Cysteinylglycine

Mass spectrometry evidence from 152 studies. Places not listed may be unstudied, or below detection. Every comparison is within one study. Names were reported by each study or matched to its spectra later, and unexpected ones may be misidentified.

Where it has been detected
- blood plasma (Homo sapiens) — 18 studies
- liver (Mus musculus) — 12 studies
- blood serum (Homo sapiens) — 7 studies
- cultured cells (Escherichia coli) — 5 studies
- lung (Mus musculus) — 5 studies
- kidney (Mus musculus) — 5 studies
- bone marrow-derived macrophages (Mus musculus) — 5 studies
- feces (Homo sapiens) — 4 studies
- skeletal muscle (Bos taurus) — 3 studies
- red blood cells (Homo sapiens) — 3 studies
- brain (Mus musculus) — 3 studies
- cecal contents (Mus musculus) — 3 studies
- heart (Mus musculus) — 3 studies
- larva (Danio rerio) — 2 studies
- whole body (Drosophila melanogaster) — 2 studies
- A549 cells (Homo sapiens) — 2 studies
- liver (Homo sapiens) — 2 studies
- K562 cells (Homo sapiens) — 2 studies
- urine (Homo sapiens) — 2 studies
- A375 cells (Homo sapiens) — 2 studies
- cerebrospinal fluid (Homo sapiens) — 2 studies
- HEK293 cells (Homo sapiens) — 2 studies
- spleen (Mus musculus) — 2 studies
- colon contents (Mus musculus) — 2 studies
- hippocampus (Rattus norvegicus) — 2 studies
- liver (Rattus norvegicus) — 2 studies
- whole plant (Arabidopsis thaliana) — 1 study
- cultured cells (Auxenochlorella protothecoides) — 1 study
- plant tissue (Bletilla striata) — 1 study
- blood plasma (Bos taurus) — 1 study
- uterine fluid (Bos taurus) — 1 study
- whole animal (Caenorhabditis elegans) — 1 study
- duodenum (Canis lupus familiaris) — 1 study
- ileum (Canis lupus familiaris) — 1 study
- colon (Canis lupus familiaris) — 1 study
- rectum (Canis lupus familiaris) — 1 study
- MDCK cells (Canis lupus familiaris) — 1 study
- edible part (Capsicum annuum) — 1 study
- edible part (Cicer arietinum) — 1 study
- liver (Danio rerio) — 1 study
- edible part (Daucus carota) — 1 study
- head (Drosophila melanogaster) — 1 study
- whole body (Drosophila pseudoobscura) — 1 study
- whole body (Drosophila sechellia) — 1 study
- whole body (Drosophila simulans) — 1 study
- fruit (Eriobotrya japonica) — 1 study
- edible part (Fragaria x ananassa) — 1 study
- RKO cells (Homo sapiens) — 1 study
- MDA-MB-231 cells (Homo sapiens) — 1 study
- MDA-MB-468 cells (Homo sapiens) — 1 study
- HT-29 cells (Homo sapiens) — 1 study
- PC-3 cells (Homo sapiens) — 1 study
- blood serum (Homo sapiens with Plasmodium falciparum) — 1 study
- fibroblasts (Homo sapiens) — 1 study
- OVCAR-8 cells (Homo sapiens) — 1 study
- NCI/ADR-RES cells (Homo sapiens) — 1 study
- MCF7 cells (Homo sapiens) — 1 study
- HK-2 cells (Homo sapiens) — 1 study
- 786-O cells (Homo sapiens) — 1 study
- 786-M1A cells (Homo sapiens) — 1 study
- 786-M2A cells (Homo sapiens) — 1 study
- HOG cells (Homo sapiens) — 1 study
- A549 cells (Homo sapiens with Rickettsia parkeri) — 1 study
- cerebellum (Homo sapiens) — 1 study
- inferior temporal gyrus (Homo sapiens) — 1 study
- rectal tumor (Homo sapiens) — 1 study
- skin-derived cells (Homo sapiens) — 1 study
- U2OS cells (Homo sapiens) — 1 study
- MDA-MB-453 cells (Homo sapiens) — 1 study
- lymphoblastoid cells (Homo sapiens) — 1 study
- iPSC-derived microglia (Homo sapiens) — 1 study
- blood (Homo sapiens) — 1 study
- A375-VR cells (Homo sapiens) — 1 study
- IMR-90 cells (Homo sapiens) — 1 study
- HEK293T cells (Homo sapiens) — 1 study
- clear cell renal cell carcinoma (Homo sapiens) — 1 study
- kidney (Homo sapiens) — 1 study
- lymphoblastoid cell lines (Homo sapiens) — 1 study
- iPSC-derived neural progenitor cells (Homo sapiens) — 1 study
- iPSC-derived forebrain neurons (Homo sapiens) — 1 study
- iPSC-derived forebrain excitatory neurons (Homo sapiens) — 1 study
- MDS-L cells (Homo sapiens) — 1 study
- glioma stem cells (Homo sapiens) — 1 study
- edible part (Malus domestica) — 1 study
- juvenile (Metacarcinus magister) — 1 study
- blood plasma (Mirounga angustirostris) — 1 study
- gallbladder (Mus musculus) — 1 study
- stomach (Mus musculus) — 1 study
- urinary bladder (Mus musculus) — 1 study
- ovary (Mus musculus) — 1 study
- vagina (Mus musculus) — 1 study
- hindbrain (Mus musculus) — 1 study
- induced pluripotent stem cells (Mus musculus) — 1 study
- embryonic stem cells (Mus musculus) — 1 study
- cecal contents (Mus musculus with Clostridioides difficile) — 1 study
- feces (Mus musculus) — 1 study
- small intestine contents (Mus musculus) — 1 study
- skeletal muscle (Mus musculus) — 1 study
- soft tissue sarcoma (Mus musculus) — 1 study
- urine (Mus musculus with Citrobacter portucalensis) — 1 study
- CD4+ T cells (Mus musculus) — 1 study
- macrophages (Mus musculus) — 1 study
- macrophages (Mus musculus with Homo sapiens) — 1 study
- peritoneal macrophages (Mus musculus) — 1 study
- duodenum (Mus musculus) — 1 study
- colon (Mus musculus) — 1 study
- skeletal muscle (tibialis anterior) (Mus musculus) — 1 study
- skeletal muscle (upper arm) (Mus musculus) — 1 study
- 4T1 cells (Mus musculus) — 1 study
- cecum (Mus musculus with Escherichia coli) — 1 study
- cecum (Mus musculus) — 1 study
- Fh1fl/fl cells (Mus musculus) — 1 study
- Fh1-/- cells (Mus musculus) — 1 study
- kidney epithelial cells (Mus musculus) — 1 study
- mesenchymal stem cells (Mus musculus) — 1 study
- spleen and lymph node CD8+ T cells (Mus musculus) — 1 study
- hippocampus (Mus musculus) — 1 study
- cultured kidney cells (Mus musculus) — 1 study
- small intestine (Mus musculus) — 1 study
- colon mucosa (Mus musculus) — 1 study
- CAR-T cells (Mus musculus) — 1 study
- CD8 CAR-T cells (Mus musculus) — 1 study
- stomach contents (Mus musculus) — 1 study
- proximal small intestine contents (Mus musculus) — 1 study
- mid small intestine contents (Mus musculus) — 1 study
- distal small intestine contents (Mus musculus) — 1 study
- bone marrow-derived macrophages (Mus musculus with Escherichia coli) — 1 study
- Pfa1 cells (Mus musculus) — 1 study
- gastrocnemius muscle (Mus musculus) — 1 study
- HY15549 cells (Mus musculus) — 1 study
- blood serum (Mus musculus) — 1 study
- small cell lung cancer cells (Mus musculus) — 1 study
- blood plasma (Mus musculus) — 1 study
- edible part (Ocimum basilicum) — 1 study
- edible part (Prunus persica) — 1 study
- hypothalamus (Rattus norvegicus) — 1 study
- duodenum (Rattus norvegicus) — 1 study
- ileum (Rattus norvegicus) — 1 study
- brain (Rattus norvegicus) — 1 study
- right ventricle (Rattus norvegicus) — 1 study
- esophageal epithelium (Rattus norvegicus) — 1 study
- cultured cells (Saccharomyces cerevisiae) — 1 study
- cultured cells (Salmonella enterica) — 1 study
- plant tissue (Schisandra chinensis) — 1 study
- fruit core (Solanum lycopersicum) — 1 study
- fruit locular tissue (Solanum lycopersicum) — 1 study
- seed (Solanum lycopersicum) — 1 study
- fruit skin (Solanum lycopersicum) — 1 study
- edible part (Solanum lycopersicum) — 1 study
- edible part (Solanum tuberosum) — 1 study
- edible part (Spinacia oleracea) — 1 study
- tadpole (Xenopus tropicalis) — 1 study
- whole tadpole (Xenopus tropicalis) — 1 study
- endosperm (Zea mays) — 1 study
- kernel (Zea mays) — 1 study
- edible part (Zea mays) — 1 study
- feces (microbial community with Homo sapiens) — 1 study
- seawater (microbial community) — 1 study

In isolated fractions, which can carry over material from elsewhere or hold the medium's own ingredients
- cultured cells, culture medium (Escherichia coli) — 1 study
- lymphoblastoid cell lines, culture medium (Homo sapiens) — 1 study
- heart interstitial fluid, interstitial fluid (Mus musculus) — 1 study
- liver interstitial fluid, interstitial fluid (Mus musculus) — 1 study
- mesenchymal stem cells, cytosol (Mus musculus) — 1 study
- mesenchymal stem cells, mitochondria (Mus musculus) — 1 study

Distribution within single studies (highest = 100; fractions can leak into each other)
- Canis lupus familiaris: duodenum 100, ileum 30, rectum 23, colon 19
- Mus musculus: liver 100, lung 27, heart 18, kidney 4

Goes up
- MCJ knockout vs wild type — CD8 CAR-T cells generated in vitro from mouse lymph node and spleen T cells — 1.8× (n=3)
- amoxicillin vs vehicle — luminal contents of the cecum of C57BL/6 mice — 2.1× (n=6)
- amoxicillin vs vehicle — luminal contents of the colon of C57BL/6 mice — 1.6× (n=5)
- ridA Rid2 Rid7 triple knockout vs wild type — Salmonella enterica serovar Typhimurium cells grown in M9 minimal medium — 2.1× (n=6)
- SNAT2 knockout (no doxycycline) vs SNAT2 re-expressed (doxycycline) — mouse HY15549 iSNAT2 KPC pancreatic cancer cells (endogenous Slc38a2 deleted, dox-inducible human SLC38A2) — 5.5× (n=5)
- 1000 nM methotrexate (24 h) vs vehicle — human K562 cells — 1.8× (n=10)
- Fh1 knockout vs Fh1 floxed, both with Cas9 only — Fh1 floxed mouse kidney epithelial cells expressing Cas9 — 2.3× (n=3)
- Fh1 knockout vs Fh1 floxed, both with Cas9 only — Fh1 floxed mouse kidney epithelial cells expressing Cas9 — 2.7× (n=3)
- high-fat diet vs normal chow diet — liver of adult male and female C57BL/6J mice — 1.8× (n=39)
- high-fat diet with 1.5% BHA vs high-fat diet alone — liver of adult male and female C57BL/6J mice — 1.6× (n=14)
- monocrotaline with vehicle vs control — right ventricular free wall of adult male rats — 2.7× (n=10)
- Berkeley sickle cell disease model vs wild type — spleen of aged C57BL/6 mice — 1.6× (n=8)

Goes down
- 786-M1A ccRCC cells vs HK2 renal epithelial cells — human 786-M1A clear cell renal carcinoma metastatic cells cultured in Plasmax with 2.5% FBS vs human HK2 renal proximal tubule epithelial cells cultured in Plasmax with 2.5% FBS — 1.6× (n=12)
- 786-M2A ccRCC cells vs HK2 renal epithelial cells — human 786-M2A clear cell renal carcinoma metastatic cells cultured in Plasmax with 2.5% FBS vs human HK2 renal proximal tubule epithelial cells cultured in Plasmax with 2.5% FBS — 1.8× (n=12)
- LPS priming and ATP stimulation vs untreated — bone marrow-derived macrophages from mice, cultured with L929-conditioned medium — 360× (n=4)
- 30 h after C. difficile challenge vs before challenge — cecal content of cefoperazone-treated adult C57BL/6 mice — 2.3× (n=7)
- ridA Rid2 Rid7 triple knockout vs wild type — Salmonella enterica cells grown in M9 minimal medium — 2.1× (n=6)
- week 4 vs week 1 after diagnosis — stool of people with primary Clostridioides difficile infection — 1.6× (n=36)
- CID661578 (10 µM, 24 h) vs DMSO — whole 5 dpf zebrafish larvae (pools of 10) — 13× (n=6)
- homocysteine medium (2 h) vs methionine medium — human MDA-MB-468 breast cancer cells — 2.2× (n=4)
- homocysteine medium (12 h) vs methionine medium — human MDA-MB-468 breast cancer cells — 2.4× (n=4)
- homocysteine medium (24 h) vs methionine medium — human MDA-MB-468 breast cancer cells — 2.6× (n=4)
- homocysteine medium (48 h) vs methionine medium — human MDA-MB-468 breast cancer cells — 5.6× (n=4)
- hypoxia vs normoxia — cytosolic fraction of mouse bone marrow mesenchymal stem cells, cultured — 2.9× (n=4)
- 42 days of cold storage vs 1 day — leukodepleted packed red blood cells from healthy adult donors in ACD-A/AS-3 additive solution, cold-stored — 3× (n=6)
- SC144 vs vehicle, both in monocrotaline rats — right ventricular free wall of adult male rats — 2.6× (n=10)
- 3 °C and salinity 21 vs 0 °C and salinity 35 — particulate matter from incubated surface seawater microbial community, western Antarctic Peninsula — 2.1× (n=3)
- ASCL1-high neuroendocrine floaters vs ASCL1-low non-neuroendocrine stickers — small cell lung cancer cells derived from Rb1/Trp53 floxed (RP) mouse tumours — 13× (n=10)
- 9 Gy irradiation vs not irradiated, both saline-infused — spleen of mice — 1.9× (n=4)
- 10 Gy irradiation vs not irradiated, both iron-infused — spleen of mice — 1.9× (n=5)
- AP20187 8 h vs vehicle, wild-type ATF4 — human U2OS osteosarcoma cells with AP20187-dimerizable PERK — 1.6× (n=3)
- human IMPDH2 S160del overexpression vs uninjected — whole stage 41 Xenopus tropicalis tadpoles — 1.6× (n=5)
- human IMPDH2 S160del vs wild-type human IMPDH2 overexpression — whole stage 41 Xenopus tropicalis tadpoles — 1.6× (n=5)

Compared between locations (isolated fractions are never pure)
- kidney vs heart — Mus musculus — 5.7× lower (n=8)
- kidney vs heart interstitial fluid — Mus musculus interstitial fluid — quantified only in heart (n=8)
- liver vs heart — Mus musculus — 4.5× higher (n=8)
- liver vs heart interstitial fluid — Mus musculus interstitial fluid — 17× higher (n=8)
- lung vs heart — Mus musculus — 1.5× higher (n=7)